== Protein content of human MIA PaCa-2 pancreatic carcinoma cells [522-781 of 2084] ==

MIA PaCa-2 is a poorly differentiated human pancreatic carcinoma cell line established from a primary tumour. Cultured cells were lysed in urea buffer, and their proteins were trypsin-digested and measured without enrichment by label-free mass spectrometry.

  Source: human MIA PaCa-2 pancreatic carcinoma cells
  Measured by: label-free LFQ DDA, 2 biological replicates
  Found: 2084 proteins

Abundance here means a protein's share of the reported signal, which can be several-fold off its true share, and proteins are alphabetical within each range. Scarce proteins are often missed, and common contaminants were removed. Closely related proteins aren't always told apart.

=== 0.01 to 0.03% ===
  ABCE1 – ATP-binding cassette sub-family E member 1 [P61221]
  ACOT7 – Cytosolic acyl coenzyme A thioester hydrolase [O00154]
  ACOT9 – Acyl-coenzyme A thioesterase 9, mitochondrial [Q9Y305]
  ADAR – Double-stranded RNA-specific adenosine deaminase [P55265]
  ADH5 – Alcohol dehydrogenase class-3 [P11766]
  ADK – Adenosine kinase [P55263]
  AIMP1 – Aminoacyl tRNA synthase complex-interacting multifunctional protein 1 [Q12904]
  AKR1B1 – Aldo-keto reductase family 1 member B1 [P15121]
  AKR1D1 – Aldo-keto reductase family 1 member D1 [P51857]
  ALDH18A1 – Delta-1-pyrroline-5-carboxylate synthase [P54886]
  ALDH9A1 – 4-trimethylaminobutyraldehyde dehydrogenase [P49189]
  ALYREF – THO complex subunit 4 [Q86V81]
  ANP32B – Acidic leucine-rich nuclear phosphoprotein 32 family member B [Q92688]
  ANP32E – Acidic leucine-rich nuclear phosphoprotein 32 family member E [Q9BTT0]
  ANXA4 – Annexin A4 [P09525]
  ANXA7 – Annexin A7 [P20073]
  AP2A1 – AP-2 complex subunit alpha-1 [O95782]
  APEX1 – DNA repair nuclease/redox regulator APEX1 [P27695]
  APRT – Adenine phosphoribosyltransferase [P07741]
  ARCN1 – Coatomer subunit delta [P48444]
  ARF4 – ADP-ribosylation factor 4 [P18085]
  ARPC1B – Actin-related protein 2/3 complex subunit 1B [O15143]
  ARPC2 – Actin-related protein 2/3 complex subunit 2 [O15144]
  ARPC3 – Actin-related protein 2/3 complex subunit 3 [O15145]
  ASNS – Asparagine synthetase [glutamine-hydrolyzing] [P08243]
  ATAD3A – ATPase family AAA domain-containing protein 3A [Q9NVI7]
  ATP5PF – ATP synthase peripheral stalk subunit F6, mitochondrial [P18859]
  ATXN2L – Ataxin-2-like protein [Q8WWM7]
  BOLA2 – BolA-like protein 2 [Q9H3K6]
  BSG – Basigin [P35613]
  BUB3 – Mitotic checkpoint protein BUB3 [O43684]
  BZW1 – eIF5-mimic protein 2 [Q7L1Q6]
  CAPN1 – Calpain-1 catalytic subunit [P07384]
  CAPN2 – Calpain-2 catalytic subunit [P17655]
  CAPRIN1 – Caprin-1 [Q14444]
  CAVIN2 – Caveolae-associated protein 2 [O95810]
  CBS – Cystathionine beta-synthase [P35520]
  CCAR2 – Cell cycle and apoptosis regulator protein 2 [Q8N163]
  CDC37 – Hsp90 co-chaperone Cdc37 [Q16543]
  CDC42 – Cell division control protein 42 homolog [P60953]
  CDK1 – Cyclin-dependent kinase 1 [P06493]
  CDV3 – Protein CDV3 homolog [Q9UKY7]
  CHORDC1 – Cysteine and histidine-rich domain-containing protein 1 [Q9UHD1]
  CLIC4 – Chloride intracellular channel protein 4 [Q9Y696]
  CLTA – Clathrin light chain A [P09496]
  CMPK1 – UMP-CMP kinase [P30085]
  CNDP2 – Cytosolic non-specific dipeptidase [Q96KP4]
  COPB1 – Coatomer subunit beta [P53618]
  COPG1 – Coatomer subunit gamma-1 [Q9Y678]
  COX4I1 – Cytochrome c oxidase subunit 4 isoform 1, mitochondrial [P13073]
  COX5B – Cytochrome c oxidase subunit 5B, mitochondrial [P10606]
  CPNE3 – Copine-3 [O75131]
  CRYZ – Quinone oxidoreductase [Q08257]
  CTSB – Cathepsin B [P07858]
  CYB5B – Cytochrome b5 type B [O43169]
  CYC1 – Cytochrome c1, heme protein, mitochondrial [P08574]
  DAZAP1 – DAZ-associated protein 1 [Q96EP5]
  DBN1 – Drebrin [Q16643]
  DCTN2 – Dynactin subunit 2 [Q13561]
  DDX21 – Nucleolar RNA helicase 2 [Q9NR30]
  DDX6 – Probable ATP-dependent RNA helicase DDX6 [P26196]
  DFFA – DNA fragmentation factor subunit alpha [O00273]
  DHRS4 – Dehydrogenase/reductase SDR family member 4 [Q9BTZ2]
  DHX15 – ATP-dependent RNA helicase DHX15 [O43143]
  DKC1 – H/ACA ribonucleoprotein complex subunit DKC1 [O60832]
  DLST – Dihydrolipoyllysine-residue succinyltransferase component of 2-oxoglutarate dehydrogenase complex, mitochondrial [P36957]
  DNAJA1 – DnaJ homolog subfamily A member 1 [P31689]
  DNAJA2 – DnaJ homolog subfamily A member 2 [O60884]
  DNAJB1 – DnaJ homolog subfamily B member 1 [P25685]
  DNM1L – Dynamin-1-like protein [O00429]
  DNM2 – Dynamin-2 [P50570]
  DTYMK – Thymidylate kinase [P23919]
  DYNC1I2 – Cytoplasmic dynein 1 intermediate chain 2 [Q13409]
  DYNLL1 – Dynein light chain 1, cytoplasmic [P63167]
  EEF1A2 – Elongation factor 1-alpha 2 [Q05639]
  EIF1AX/EIF1AY – Eukaryotic translation initiation factor 1A, X-chromosomal [P47813]
  EIF2AK2 – Interferon-induced, double-stranded RNA-activated protein kinase [P19525]
  EIF3E – Eukaryotic translation initiation factor 3 subunit E [P60228]
  EIF3F – Eukaryotic translation initiation factor 3 subunit F [O00303]
  EIF3G – Eukaryotic translation initiation factor 3 subunit G [O75821]
  EIF3H – Eukaryotic translation initiation factor 3 subunit H [O15372]
  EIF3J – Eukaryotic translation initiation factor 3 subunit J [O75822]
  EIF3K – Eukaryotic translation initiation factor 3 subunit K [Q9UBQ5]
  EIF3L – Eukaryotic translation initiation factor 3 subunit L [Q9Y262]
  EIF4B – Eukaryotic translation initiation factor 4B [P23588]
  EIF4G2 – Eukaryotic translation initiation factor 4 gamma 2 [P78344]
  ELOC – Elongin-C [Q15369]
  EPHA2 – Ephrin type-A receptor 2 [P29317]
  ERP44 – Endoplasmic reticulum resident protein 44 [Q9BS26]
  EWSR1 – RNA-binding protein EWS [Q01844]
  FAM120A – Constitutive coactivator of PPAR-gamma-like protein 1 [Q9NZB2]
  FARSA – Phenylalanine--tRNA ligase alpha subunit [Q9Y285]
  FKBP10 – Peptidyl-prolyl cis-trans isomerase FKBP10 [Q96AY3]
  FUBP3 – Far upstream element-binding protein 3 [Q96I24]
  FXR1 – RNA-binding protein FXR1 [P51114]
  GFPT1 – Glutamine--fructose-6-phosphate aminotransferase [isomerizing] 1 [Q06210]
  GLOD4 – Glyoxalase domain-containing protein 4 [Q9HC38]
  GNB1 – Guanine nucleotide-binding protein G(I)/G(S)/G(T) subunit beta-1 [P62873]
  GNPDA1 – Glucosamine-6-phosphate deaminase 1 [P46926]
  GRPEL1 – GrpE protein homolog 1, mitochondrial [Q9HAV7]
  GSR – Glutathione reductase, mitochondrial [P00390]
  GSS – Glutathione synthetase [P48637]
  GSTO1 – Glutathione S-transferase omega-1 [P78417]
  H1-5 – Histone H1.5 [P16401]
  H2AZ2/H2AZ1 – Histone H2A.V [Q71UI9]
  HARS1 – Histidine--tRNA ligase, cytoplasmic [P12081]
  HEXB – Beta-hexosaminidase subunit beta [P07686]
  HMGA1 – High mobility group protein HMG-I/HMG-Y [P17096]
  HNRNPDL – Heterogeneous nuclear ribonucleoprotein D-like [O14979]
  HNRNPH3 – Heterogeneous nuclear ribonucleoprotein H3 [P31942]
  HNRNPUL1 – Heterogeneous nuclear ribonucleoprotein U-like protein 1 [Q9BUJ2]
  HSD17B10 – 3-hydroxyacyl-CoA dehydrogenase type-2 [Q99714]
  HSD17B4 – Peroxisomal multifunctional enzyme type 2 [P51659]
  HSP90AB2P – Putative heat shock protein HSP 90-beta 2 [Q58FF8]
  HYOU1 – Hypoxia up-regulated protein 1 [Q9Y4L1]
  IARS2 – Isoleucine--tRNA ligase, mitochondrial [Q9NSE4]
  IDH1 – Isocitrate dehydrogenase [NADP] cytoplasmic [O75874]
  KPNA4 – Importin subunit alpha-3 [O00629]
  LAP3 – Cytosol aminopeptidase [P28838]
  LASP1 – LIM and SH3 domain protein 1 [Q14847]
  LRRC47 – Leucine-rich repeat-containing protein 47 [Q8N1G4]
  LRRFIP1 – Leucine-rich repeat flightless-interacting protein 1 [Q32MZ4]
  LUC7L2 – Putative RNA-binding protein Luc7-like 2 [Q9Y383]
  MACROH2A1 – Core histone macro-H2A.1 [O75367]
  MAP2K2 – Dual specificity mitogen-activated protein kinase kinase 2 [P36507]
  MAPK1 – Mitogen-activated protein kinase 1 [P28482]
  MARS1 – Methionine--tRNA ligase, cytoplasmic [P56192]
  MAT2A – S-adenosylmethionine synthase isoform type-2 [P31153]
  MCCC2 – Methylcrotonoyl-CoA carboxylase beta chain, mitochondrial [Q9HCC0]
  ME2 – NAD-dependent malic enzyme, mitochondrial [P23368]
  MRPL12 [B4DLN1]
  MTPN – Myotrophin [P58546]
  MYBBP1A – Myb-binding protein 1A [Q9BQG0]
  MYO1C – Unconventional myosin-Ic [O00159]
  NAA15 – N-alpha-acetyltransferase 15, NatA auxiliary subunit [Q9BXJ9]
  NOP58 – Nucleolar protein 58 [Q9Y2X3]
  NSF – Vesicle-fusing ATPase [P46459]
  NSFL1C – NSFL1 cofactor p47 [Q9UNZ2]
  NSUN2 – RNA cytosine C(5)-methyltransferase NSUN2 [Q08J23]
  NUDT21 – Cleavage and polyadenylation specificity factor subunit 5 [O43809]
  NUDT5 – ADP-sugar pyrophosphatase [Q9UKK9]
  NUMA1 – Nuclear mitotic apparatus protein 1 [Q14980]
  NUP93 – Nuclear pore complex protein Nup93 [Q8N1F7]
  OAT – Ornithine aminotransferase, mitochondrial [P04181]
  PABPC4 – Polyadenylate-binding protein 4 [Q13310]
  PAFAH1B3 – Platelet-activating factor acetylhydrolase IB subunit alpha1 [Q15102]
  PCMT1 – Protein-L-isoaspartate(D-aspartate) O-methyltransferase [P22061]
  PDAP1 – 28 kDa heat- and acid-stable phosphoprotein [Q13442]
  PDHB – Pyruvate dehydrogenase E1 component subunit beta, mitochondrial [P11177]
  PELP1 – Proline-, glutamic acid- and leucine-rich protein 1 [Q8IZL8]
  PEPD – Xaa-Pro dipeptidase [P12955]
  PFAS – Phosphoribosylformylglycinamidine synthase [O15067]
  PFDN2 – Prefoldin subunit 2 [Q9UHV9]
  PFKL – ATP-dependent 6-phosphofructokinase, liver type [P17858]
  PFN2 – Profilin-2 [P35080]
  PGLS – 6-phosphogluconolactonase [O95336]
  PPM1G – Protein phosphatase 1G [O15355]
  PPP2R2A – Serine/threonine-protein phosphatase 2A 55 kDa regulatory subunit B alpha isoform [P63151]
  PRDX4 – Peroxiredoxin-4 [Q13162]
  PRMT5 – Protein arginine N-methyltransferase 5 [O14744]
  PSMA2 – Proteasome subunit alpha type-2 [P25787]
  PSMB3 – Proteasome subunit beta type-3 [P49720]
  PSMB4 – Proteasome subunit beta type-4 [P28070]
  PSMB7 – Proteasome subunit beta type-7 [Q99436]
  PSMC1 – 26S proteasome regulatory subunit 4 [P62191]
  PSMC4 – 26S proteasome regulatory subunit 6B [P43686]
  PSMD1 – 26S proteasome non-ATPase regulatory subunit 1 [Q99460]
  PSMD12 – 26S proteasome non-ATPase regulatory subunit 12 [O00232]
  PSMD13 – 26S proteasome non-ATPase regulatory subunit 13 [Q9UNM6]
  PSMD3 – 26S proteasome non-ATPase regulatory subunit 3 [O43242]
  PSMD4 – 26S proteasome non-ATPase regulatory subunit 4 [P55036]
  PSMD5 – 26S proteasome non-ATPase regulatory subunit 5 [Q16401]
  PSMD6 – 26S proteasome non-ATPase regulatory subunit 6 [Q15008]
  PSME2 – Proteasome activator complex subunit 2 [Q9UL46]
  PYCR1 – Pyrroline-5-carboxylate reductase 1, mitochondrial [P32322]
  QARS1 – Glutamine--tRNA ligase [P47897]
  RAB2A/RAB2B – Ras-related protein Rab-2A [P61019]
  RAB5C – Ras-related protein Rab-5C [P51148]
  RAB7A – Ras-related protein Rab-7a [P51149]
  RANBP2 – E3 SUMO-protein ligase RanBP2 [P49792]
  RANGAP1 – Ran GTPase-activating protein 1 [P46060]
  RBBP4 – Histone-binding protein RBBP4 [Q09028]
  RBM25 – RNA-binding protein 25 [P49756]
  RBM39 – RNA-binding protein 39 [Q14498]
  RCC1 – Regulator of chromosome condensation [P18754]
  RDX – Radixin [P35241]
  RNPEP – Aminopeptidase B [Q9H4A4]
  RPA1 – Replication protein A 70 kDa DNA-binding subunit [P27694]
  RPL19 – Large ribosomal subunit protein eL19 [P84098]
  RPL29 – Large ribosomal subunit protein eL29 [P47914]
  RPL31 – Large ribosomal subunit protein eL31 [P62899]
  RPL34 – Large ribosomal subunit protein eL34 [P49207]
  RPL35 – Large ribosomal subunit protein uL29 [P42766]
  RPL35A – Large ribosomal subunit protein eL33 [P18077]
  RPL37A – Large ribosomal subunit protein eL43 [P61513]
  RPL39P5/RPL39 – Putative ribosomal protein eL39-like 5 [Q59GN2]
  RPLP1 – Large ribosomal subunit protein P1 [P05386]
  RPN1 – Dolichyl-diphosphooligosaccharide--protein glycosyltransferase subunit 1 [P04843]
  RPS10/RPS10P5 – Small ribosomal subunit protein eS10 [P46783]
  RPS15 – Small ribosomal subunit protein uS19 [P62841]
  RPS23 – Small ribosomal subunit protein uS12 [P62266]
  RPS24 – Small ribosomal subunit protein eS24 [P62847]
  RPS29 – Small ribosomal subunit protein uS14 [P62273]
  S100A13 – Protein S100-A13 [Q99584]
  SAFB – Scaffold attachment factor B1 [Q15424]
  SARNP – SAP domain-containing ribonucleoprotein [P82979]
  SDHA – Succinate dehydrogenase [ubiquinone] flavoprotein subunit, mitochondrial [P31040]
  SF1 – Splicing factor 1 [Q15637]
  SF3A3 – Splicing factor 3A subunit 3 [Q12874]
  SFXN1 – Sideroflexin-1 [Q9H9B4]
  SKP1 – S-phase kinase-associated protein 1 [P63208]
  SLC25A6 – ADP/ATP translocase 3 [P12236]
  SNCG – Gamma-synuclein [O76070]
  SNRPA1 – U2 small nuclear ribonucleoprotein A' [P09661]
  SORD – Sorbitol dehydrogenase [Q00796]
  SPAG9 – C-Jun-amino-terminal kinase-interacting protein 4 [O60271]
  SPTBN1 – Spectrin beta chain, non-erythrocytic 1 [Q01082]
  SQSTM1 – Sequestosome-1 [Q13501]
  SRM – Spermidine synthase [P19623]
  SRP14 – Signal recognition particle 14 kDa protein [P37108]
  SRP9 – Signal recognition particle 9 kDa protein [P49458]
  SRRM2 – Serine/arginine repetitive matrix protein 2 [Q9UQ35]
  SRRT – Serrate RNA effector molecule homolog [Q9BXP5]
  SRSF9 – Serine/arginine-rich splicing factor 9 [Q13242]
  SSBP1 – Single-stranded DNA-binding protein, mitochondrial [Q04837]
  STOML2 – Stomatin-like protein 2, mitochondrial [Q9UJZ1]
  SUCLG1 – Succinate--CoA ligase [ADP/GDP-forming] subunit alpha, mitochondrial [P53597]
  SUCLG2 – Succinate--CoA ligase [GDP-forming] subunit beta, mitochondrial [Q96I99]
  SUGT1 – Protein SGT1 homolog [Q9Y2Z0]
  SUMO1 – Small ubiquitin-related modifier 1 [P63165]
  TARDBP – TAR DNA-binding protein 43 [Q13148]
  TCEA1 – Transcription elongation factor A protein 1 [P23193]
  TCOF1 – Treacle protein [Q13428]
  THOP1 – Thimet oligopeptidase [P52888]
  THRAP3 – Thyroid hormone receptor-associated protein 3 [Q9Y2W1]
  TOP1 – DNA topoisomerase 1 [P11387]
  TPD52L2 – Tumor protein D54 [O43399]
  TPT1 – Translationally-controlled tumor protein [P13693]
  TRA2B – Transformer-2 protein homolog beta [P62995]
  TRIM25 – E3 ubiquitin/ISG15 ligase TRIM25 [Q14258]
  TRIP6 – Thyroid receptor-interacting protein 6 [Q15654]
  TSN – Translin [Q15631]
  TUBB6 – Tubulin beta-6 chain [Q9BUF5]
  TXNDC17 – Thioredoxin domain-containing protein 17 [Q9BRA2]
  TXNRD1 – Thioredoxin reductase 1, cytoplasmic [Q16881]
  U2AF1 – Splicing factor U2AF 35 kDa subunit [Q01081]
  UAP1 – UDP-N-acetylhexosamine pyrophosphorylase [Q16222]
  UBAP2L – Ubiquitin-associated protein 2-like [Q14157]
  UBQLN1 – Ubiquilin-1 [Q9UMX0]
  UGP2 – UTP--glucose-1-phosphate uridylyltransferase [Q16851]
  UQCRC2 – Cytochrome b-c1 complex subunit 2, mitochondrial [P22695]
  USO1 – General vesicular transport factor p115 [O60763]
  USP14 – Ubiquitin carboxyl-terminal hydrolase 14 [P54578]
  USP5 – Ubiquitin carboxyl-terminal hydrolase 5 [P45974]
  VASP – Vasodilator-stimulated phosphoprotein [P50552]
  VAT1 – Synaptic vesicle membrane protein VAT-1 homolog [Q99536]
  VDAC3 – Non-selective voltage-gated ion channel VDAC3 [Q9Y277]
  VPS26A – Vacuolar protein sorting-associated protein 26A [O75436]
  YWHAH – 14-3-3 protein eta [Q04917]
  ZYX – Zyxin [Q15942]